Synaptosomal proteins in postmortem human brain: Alzheimer's disease versus control

Nerve terminals (synaptosomes) were purified on Percoll gradients from postmortem brain tissue of people who had Alzheimer's disease and of control cases, and their proteins were measured by label-free data-independent acquisition. Alzheimer's disease is marked by amyloid-beta plaques and tangles of hyperphosphorylated tau, which disturb synaptic function before neurons are lost. Synaptosome preparations carry much of the terminal's mitochondria and some myelin along with synaptic vesicles and membranes.

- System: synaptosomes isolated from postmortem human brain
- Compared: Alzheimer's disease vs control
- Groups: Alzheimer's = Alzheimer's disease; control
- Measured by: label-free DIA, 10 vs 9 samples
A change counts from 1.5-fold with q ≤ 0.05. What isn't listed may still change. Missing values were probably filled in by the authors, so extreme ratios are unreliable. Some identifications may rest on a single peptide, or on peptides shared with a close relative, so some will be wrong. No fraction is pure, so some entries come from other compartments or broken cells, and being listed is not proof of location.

Of 2806 proteins tested, none was higher and 1 lower in “Alzheimer's” than in “control”.

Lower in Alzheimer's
KIAA1191: 3.5×, 10/10 agree.

Only one protein, the putative monooxygenase p33MONOX (KIAA1191), passed the threshold, and it was lower in Alzheimer's synaptosomes. Postmortem interval, agonal state and neuronal loss can all shape synaptosome composition in such comparisons.